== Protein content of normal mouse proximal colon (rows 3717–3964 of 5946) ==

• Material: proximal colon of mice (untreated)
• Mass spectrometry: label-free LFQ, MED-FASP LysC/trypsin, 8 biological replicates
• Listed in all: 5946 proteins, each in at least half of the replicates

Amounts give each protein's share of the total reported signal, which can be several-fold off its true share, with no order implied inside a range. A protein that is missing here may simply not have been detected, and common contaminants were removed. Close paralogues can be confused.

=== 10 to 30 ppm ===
Mth938 domain-containing protein (Aamdc) [Q8R0P4]; Bile salt export pump (Abcb11) [Q9QY30]; ABI family member 3 binding protein (Abi3bp) [A0A338P6S8]; Acyl-Coenzyme A dehydrogenase family, member 12 (Acad12) [D3Z7X0]; Lysosomal acid phosphatase (Acp2) [P24638]; ArfGAP with dual PH domains 1 (Adap1) [E9PY16]; Arf-GAP with GTPase, ANK repeat and PH domain-containing protein 1 (Agap1) [Q8BXK8]; Protein argonaute-1 (Ago1) [Q8CJG1]; AH receptor-interacting protein (Aip) [O08915].
Aldo-keto reductase family 1 member B7 (Akr1b7) [P21300]; Polyunsaturated fatty acid lipoxygenase ALOX15 (Alox15) [P39654]; Alpha-methylacyl-CoA racemase (Amacr) [O09174]; Mineralization regulator ANKH (Ankh) [Q9JHZ2]; Ankyrin repeat and KH domain containing 1 (Ankhd1) [E9Q1M6]; AP-1 complex subunit mu-1 (Ap1m1) [P35585]; Apolipoprotein A-II (Apoa2) [P09813]; Arginase-2, mitochondrial (Arg2) [O08691]; ADP-ribosylation factor-like protein 2 (Arl2) [Q9D0J4].
Armadillo repeat-containing protein 6 (Armc6) [Q8BNU0]; Armadillo-like helical domain-containing protein 3 (Armh3) [Q6PD19]; 60 kDa lysophospholipase (Aspg) [A0JNU3]; Sodium/potassium-transporting ATPase subunit alpha-2 (Atp1a2/Atp1a3) [Q6PIE5]; Copper-transporting ATPase 1 (Atp7a) [Q64430]; Phospholipid-transporting ATPase IA (Atp8a1) [P70704]; ATP synthase mitochondrial F1 complex assembly factor 2 (Atpaf2) [Q91YY4]; Beta-1,4-galactosyltransferase 4 (B4galt4) [Q9JJ04]; BRISC and BRCA1-A complex member 2 (Babam2) [Q8K3W0].
Bromodomain adjacent to zinc finger domain protein 2A (Baz2a) [Q91YE5]; Myc box-dependent-interacting protein 1 (Bin1) [O08539]; B-cell linker protein (Blnk) [Q9QUN3]; B-TFIID TATA-box binding protein associated factor 1 (Btaf1) [E9QAE3]; E3 ubiquitin-protein ligase CBL (Cbl) [P22682]; Cyclin-K (Ccnk) [O88874]; CD109 antigen (Cd109) [Q8R422]; Leukocyte surface antigen CD47 (Cd47) [Q61735]; Cytidine deaminase (Cda) [P56389].
Cell division cycle protein 16 homolog (Cdc16) [Q8R349]; Complement factor D (Cfd) [P03953]; Charged multivesicular body protein 4c (Chmp4c) [Q9D7F7]; Calcium-activated chloride channel regulator 4A (Clca4a) [Q6Q473]; H(+)/Cl(-) exchange transporter 3 (Clcn3) [P51791]; Chloride intracellular channel protein 6 (Clic6) [Q8BHB9]; Methylosome subunit pICln (Clns1a) [Q61189]; Mitochondrial disaggregase (Clpb) [Q60649]; CCR4-NOT transcription complex subunit 11 (Cnot11) [Q9CWN7].
Ubiquinone biosynthesis protein COQ4 homolog, mitochondrial (Coq4) [Q8BGB8]; Quinone oxidoreductase-like protein 1 (Cryzl1) [Q921W4]; CST complex subunit CTC1 (Ctc1) [Q5SUQ9]; Transcriptional repressor CTCF (Ctcf) [Q61164]; RNA polymerase II subunit A C-terminal domain phosphatase (Ctdp1) [Q7TSG2]; RNA polymerase-associated protein CTR9 homolog (Ctr9) [Q62018]; Copper homeostasis protein cutC homolog (Cutc) [Q9D8X1]; NADPH oxidase 2 (Cybb) [Q61093]; Cytochrome P450 2D26 (Cyp2d26) [Q8CIM7].
Disabled homolog 2-interacting protein (Dab2ip) [Q3UHC7]; DDB1- and CUL4-associated factor 1 (Dcaf1) [Q80TR8]; DDB1- and CUL4-associated factor 11 (Dcaf11) [Q91VU6]; DDB1- and CUL4-associated factor 8 (Dcaf8) [Q8N7N5]; Dephospho-CoA kinase domain-containing protein (Dcakd) [Q8BHC4]; dCTP pyrophosphatase 1 (Dctpp1) [Q9QY93]; DENN domain-containing protein 2D (Dennd2d) [Q91VV4]; Decreased expression in renal and prostate cancer protein (Derpc) [P0CG14]; Diacylglycerol O-acyltransferase 1 (Dgat1) [Q9Z2A7].
Delta(24)-sterol reductase (Dhcr24) [Q8VCH6]; Pre-mRNA-splicing factor ATP-dependent RNA helicase DHX16 (Dhx16) [G3X8X0]; Distal membrane-arm assembly complex protein 1 (Dmac1) [Q9CQ00]; Dedicator of cytokinesis protein 8 (Dock8) [Q8C147]; Extracellular matrix protein 1 (Ecm1) [Q61508]; EGF-containing fibulin-like extracellular matrix protein 1 (Efemp1) [Q8BPB5]; Protein EFR3 homolog A (Efr3a) [Q8BG67]; Etoposide-induced protein 2.4 (Ei24) [Q61070]; Translation initiation factor eIF2B subunit gamma (Eif2b3) [B1AUN2].
ETS-related transcription factor Elf-3 (Elf3) [Q3UPW2]; Elongin-A (Eloa) [Q8CB77]; ER membrane protein complex subunit 3 (Emc3) [Q99KI3]; Receptor tyrosine-protein kinase erbB-3 (Erbb3) [Q61526]; General transcription and DNA repair factor IIH helicase subunit XPD (Ercc2) [O08811]; Endoplasmic reticulum-Golgi intermediate compartment protein 3 (Ergic3) [Q9CQE7]; Steroid hormone receptor ERR1 (Esrra) [O08580]; Exosome complex component RRP40 (Exosc3) [Q7TQK4]; Exosome complex component RRP46 (Exosc5) [Q9CRA8].
40-kDa huntingtin-associated protein (F8a1) [Q00558]; Protein FAM3A (Fam3a) [Q9D8T0]; Phenylalanine--tRNA ligase, mitochondrial (Fars2) [Q99M01]; IgG receptor FcRn large subunit p51 (Fcgrt) [Q61559]; Acidic fibroblast growth factor intracellular-binding protein (Fibp) [Q9JI19]; Peptidyl-prolyl cis-trans isomerase FKBP11 (Fkbp11) [Q9D1M7]; Flotillin-2 (Flot2) [Q60634]; Ferric-chelate reductase 1 (FRRS1) [Q8K385]; Alpha-(1,3)-fucosyltransferase 4 (Fut4) [Q11127].
Galactose-1-phosphate uridylyltransferase (Galt) [Q03249]; Guanylate-binding protein 7 (Gbp7) [Q91Z40]; GRIP and coiled-coil domain-containing protein 1 (Gcc1) [Q9D4H2]; Gem-associated protein 5 (Gemin5) [Q8BX17]; FAD-linked sulfhydryl oxidase ALR (Gfer) [P56213]; Golgi-associated plant pathogenesis-related protein 1 (Glipr2) [Q9CYL5]; Guanine nucleotide-binding protein subunit alpha-14 (Gna14) [P30677]; Retinoic acid-induced protein 3 (Gprc5a) [Q8BHL4]; GRIP1-associated protein 1 (Gripap1) [Q8VD04].
General transcription factor IIF subunit 2 (Gtf2f2) [Q8R0A0]; Guanylate cyclase soluble subunit beta-1 (Gucy1b1) [O54865]; Glycogenin-1 (Gyg1) [Q9R062]; Very-long-chain (3R)-3-hydroxyacyl-CoA dehydratase 2 (Hacd2) [Q9D3B1]; Histone acetyltransferase type B catalytic subunit (Hat1) [Q8BY71]; HCLS1-associated protein X-1 (Hax1) [O35387]; Holocytochrome c-type synthase (Hccs) [P53702]; Host cell factor 2 (Hcfc2) [Q9D968]; HEAT repeat-containing protein 3 (Heatr3) [Q8BQM4].
Protein Hook homolog 2 (Hook2) [Q7TMK6]; Heat shock factor-binding protein 1 (Hsbp1) [Q9CQZ1]; Immunity-related GTPase family M protein 3 (Igtp) [Q9DCE9]; Interleukin-1 receptor antagonist protein (Il1rn) [P25085]; Integrin-linked kinase-associated serine/threonine phosphatase 2C (Ilkap) [Q8R0F6]; Inverted formin-2 (Inf2) [Q0GNC1]; Phosphatidylinositol 3,4,5-trisphosphate 5-phosphatase 1 (Inpp5d) [Q9ES52]; Insulin receptor (Insr) [P15208]; Integrator complex subunit 6 (Ints6) [Q6PCM2].
Integrin beta-2 (Itgb2) [P11835]; Potassium channel tetramerisation domain containing 14 (Kctd14) [A0A0U1RPG8]; Kinesin-like protein KIF21A (Kif21a) [Q9QXL2]; Leukocyte receptor cluster member 9 (Leng9) [Q8BTN6]; Galectin-8 (Lgals8) [Q9JL15]; LIM domain kinase 2 (Limk2) [O54785]; Lipolysis-stimulated lipoprotein receptor (Lsr) [Q99KG5]; LYR motif-containing protein 4 (Lyrm4) [Q8K215]; Microtubule-associated protein 1B (Map1b) [P14873].
Dual specificity mitogen-activated protein kinase kinase 6 (Map2k6) [P70236]; Midasin (Mdn1) [J3QMC5]; Meprin A subunit beta (Mep1b) [Q61847]; Mitofusin-2 (Mfn2) [Q80U63]; Myeloid leukemia factor 2 (Mlf2) [Q99KX1]; Maestro heat-like repeat-containing protein family member 1 (Mroh1) [E0CZ22]; Large ribosomal subunit protein uL29m (Mrpl47) [Q8K2Y7]; Small ribosomal subunit protein uS17m (Mrps17) [Q9CQE3]; Magnesium transporter MRS2 homolog, mitochondrial (Mrs2) [Q5NCE8].
Methylsterol monooxygenase 1 (Msmo1) [Q9CRA4]; Myotubularin-related protein 12 (Mtmr12) [Q80TA6]; E3 ubiquitin-protein ligase MYCBP2 (Mycbp2) [Q7TPH6]; N-alpha-acetyltransferase 35, NatC auxiliary subunit (Naa35) [Q6PHQ8]; Neurocalcin-delta (Ncald) [Q91X97]; Ubiquitin-like protein NEDD8 (Nedd8) [P29595]; Negative elongation factor A (Nelfa) [Q8BG30]; Negative elongation factor D (Nelfcd) [Q922L6]; Nuclear factor 1 C-type (Nfic) [P70255].
RNA-binding protein NOB1 (Nob1) [Q8BW10]; 28S rRNA (cytosine-C(5))-methyltransferase (Nop2) [Q922K7]; Nuclear receptor-binding protein (Nrbp1) [Q99J45]; 7-methylguanosine phosphate-specific 5'-nucleotidase (Nt5c3b) [Q3UFY7]; 5'-nucleotidase domain-containing protein 3 (Nt5dc3) [Q3UHB1]; Neurotensin/neuromedin N (Nts) [Q9D3P9]; Protein OS-9 (Os9) [Q8K2C7]; Oxysterol-binding protein-related protein 9 (Osbpl9) [A2A8Z1]; OTU domain-containing protein 4 (Otud4) [B2RRE7].
Peptidyl-glycine alpha-amidating monooxygenase (Pam) [P97467]; Progestin and adipoQ receptor family member 4 (Paqr4) [Q9JJE4]; Protein PAT1 homolog 1 (Patl1) [Q3TC46]; Pre-B-cell leukemia transcription factor-interacting protein 1 (Pbxip1) [Q3TVI8]; Protein RRP5 homolog (Pdcd11) [Q6NS46]; PDZ and LIM domain protein 2 (Pdlim2) [Q8R1G6]; Platelet endothelial cell adhesion molecule (Pecam1) [Q08481]; Peroxisomal trans-2-enoyl-CoA reductase (Pecr) [Q99MZ7]; Protein pelota homolog (Pelo) [Q80X73].
Peroxisomal membrane protein 11B (Pex11b) [Q9Z210]; Peroxisomal targeting signal 1 receptor (Pex5) [O09012]; Prefoldin subunit 6 (Pfdn6) [Q03958]; Peptidoglycan recognition protein 1 (Pglyrp1) [O88593]; 14 kDa phosphohistidine phosphatase (Phpt1) [Q9DAK9]; Galectin (Pick1) [E9QAC6]; Inactive phospholipase C-like protein 2 (Plcl2) [Q8K394]; Phospholipid phosphatase 2 (Plpp2) [Q9DAX2]; Protein O-glucosyltransferase 3 (Poglut3) [G5E897].
DNA-directed RNA polymerases I, II, and III subunit RPABC1 (Polr2e) [Q80UW8]; Protein O-linked-mannose beta-1,4-N-acetylglucosaminyltransferase 2 (Pomgnt2) [Q8BW41]; Ppfia1 protein (Ppfia1) [B2RXW8]; Serine/threonine-protein phosphatase 1 regulatory subunit 10 (Ppp1r10) [Q80W00]; Major prion protein (Prnp) [P04925]; Proline-rich protein 15-like protein (Prr15l) [Q8JZM2]; Tyrosine-protein phosphatase non-receptor type 9 (Ptpn9) [O35239]; Partner of Y14 and mago (Pym1) [Q8CHP5]; Ras-related protein Rab-9A (Rab9a) [Q9R0M6].
Rab GTPase-activating protein 1-like (Rabgap1l) [A6H6A9]; Guanine nucleotide exchange factor MSS4 (Rabif) [Q91X96]; Rap1 GTPase-activating protein 2 (Rap1gap2) [Q5SVL6]; Ras-related protein Rap-2c (Rap2c) [Q8BU31]; Ras GTPase-activating protein 4 (Rasa4) [Q6PFQ7]; E3 ubiquitin-protein ligase RBX1 (Rbx1) [P62878]; Replication factor C subunit 3 (Rfc3) [Q8R323]; MHC class II regulatory factor RFX1 (Rfx1) [P48377]; Regulator of G-protein signaling 10 (Rgs10) [Q9CQE5].
Ribosomal protein S6 kinase alpha-4 (Rps6ka4) [Q9Z2B9]; Ras-related GTP-binding protein C (Rragc) [Q99K70]; NAD(P)H oxidoreductase RTN4IP1, mitochondrial (Rtn4ip1) [Q924D0]; Histone deacetylase complex subunit SAP130 (Sap130) [Q8BIH0]; Secretory carrier-associated membrane protein 3 (Scamp3) [O35609]; Semaphorin-4G (Sema4g) [Q9WUH7]; Leukocyte elastase inhibitor (Serpinb9) [O08797]; Alpha-2-antiplasmin (Serpinf2) [Q61247]; SH3 domain-binding protein 1 (Sh3bp1) [P55194].
Glucose-6-phosphate exchanger SLC37A1 (Slc37a1) [Q8R070]; Solute carrier family 37 (glucose-6-phosphate transporter), member 4 (Slc37a4) [A0A1L1SUI3]; Gamma-synuclein (Sncg) [Q9Z0F7]; Vacuolar-sorting protein SNF8 (Snf8) [Q9CZ28]; Sorting nexin-18 (Snx18) [Q91ZR2]; Spectrin beta chain, erythrocytic (Sptb) [P15508]; Serine and arginine-rich splicing factor 11 (Srsf11) [Q3UIX4]; Serine/arginine-rich splicing factor 4 (Srsf4) [Q8VE97]; Stabilin-1 (Stab1) [Q8R4Y4].
StAR-related lipid transfer protein 5 (Stard5) [Q9EPQ7]; Serine/threonine-protein kinase 17B (Stk17b) [Q8BG48]; Serine/threonine-protein kinase 38-like (Stk38l) [Q7TSE6]; Synapsin-2 (Syn2) [Q64332]; Synergin gamma (Synrg) [Q5SV85]; E3 ubiquitin-protein ligase synoviolin (Syvn1) [Q9DBY1]; TGF-beta-activated kinase 1 and MAP3K7-binding protein 1 (Tab1) [Q8CF89]; Tax1-binding protein 1 homolog (Tax1bp1) [Q3UKC1]; TBC1 domain family member 10B (Tbc1d10b) [Q8BHL3].
TBC1 domain family member 13 (Tbc1d13) [Q8R3D1]; Mitochondrial import inner membrane translocase subunit Tim29 (Timm29) [Q8BGX2]; Transducin-like enhancer protein 3 (Tle3) [Q08122]; Bax inhibitor 1 (Tmbim6) [Q9D2C7]; Transmembrane and coiled-coil domain-containing protein 3 (Tmco3) [Q8BH01]; Transmembrane protein 65 (Tmem65) [Q4VAE3]; TATA element modulatory factor (Tmf1) [B9EKI3]; Mitochondrial import receptor subunit TOM20 homolog (Tomm20) [Q9DCC8]; TOX high mobility group box family member 4 (Tox4) [Q8BU11].
Tumor protein D53 (Tpd52l1) [O54818]; E3 ubiquitin-protein ligase TRIM47 (Trim47) [Q8C0E3]; E3 ubiquitin-protein ligase TRIM65 (Trim65) [Q8BFW4]; TRIO and F-actin binding protein (Triobp) [A0A2U3TZ82]; tRNA (adenine(58)-N(1))-methyltransferase non-catalytic subunit TRM6 (Trmt6) [Q8CE96]; Transformation/transcription domain-associated protein (Trrap) [Q80YV3]; tRNA-splicing endonuclease subunit Sen34 (Tsen34) [Q8BMZ5]; Tubulin alpha-1C chain (Tuba1c) [P68373]; Tubulin alpha chain-like 3 (Tubal3) [Q3UX10].
Thioredoxin-interacting protein (Txnip) [Q8BG60]; Ubiquitin-associated domain-containing protein 2 (Ubac2) [Q8R1K1]; Ubiquitin-associated protein 2 (Ubap2) [Q91VX2]; Ubiquitin-like domain-containing CTD phosphatase 1 (Ublcp1) [Q8BGR9]; E3 ubiquitin-protein ligase UBR2 (Ubr2) [Q6WKZ8]; Uridine-cytidine kinase 2 (Uck2) [Q99PM9]; Ubiquitin carboxyl-terminal hydrolase 3 (Usp3) [Q91W36]; Vesicle-associated membrane protein 7 (Vamp7) [P70280]; Deubiquitinating protein VCPIP1 (Vcpip1) [Q8CDG3].
Spermatogenesis-defective protein 39 homolog (Vipas39) [Q8BGQ1]; WASH complex subunit 2 (Washc2) [Q6PGL7]; WD repeat-containing protein 37 (Wdr37) [Q8CBE3]; Protein wntless homolog (Wls) [Q6DID7]; Zinc finger MIZ domain-containing protein 1 (Zmiz1) [Q6P1E1].